== Putative lipid-binding protein At4g00165 (At4g00165), Arabidopsis thaliana [Q8RW93] ==

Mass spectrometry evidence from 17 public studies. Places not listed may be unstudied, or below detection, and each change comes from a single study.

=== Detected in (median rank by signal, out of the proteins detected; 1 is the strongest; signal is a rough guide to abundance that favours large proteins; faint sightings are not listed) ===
- seedling; #1600 of 4700 (5 studies, 960 to 2000)
- leaf; #1500 of 3100 (7 studies, 360 to 2300)
- seedling (Arabidopsis thaliana with Actinacidiphila bryophytorum); #1400 of 2400 (1 study)
- seedling (Arabidopsis thaliana with Actinacidiphila cocklensis); #1500 of 2400 (1 study)
- rosette; #2300 of 4600 (2 studies, 1800 to 2900)
- whole plant; #2800 of 4600 (1 study)

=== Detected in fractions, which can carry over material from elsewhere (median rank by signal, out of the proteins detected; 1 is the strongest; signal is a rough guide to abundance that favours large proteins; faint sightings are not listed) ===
- rosette, apoplast; #130 of 820 (1 study)

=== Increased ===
- 100 mM NaCl vs no added NaCl, in culture medium of Arabidopsis thaliana seedlings co-cultivated with Trichoderma harzianum CBS 226.95 in liquid PNM medium: quantified only in co-culture 100 mM (n=3)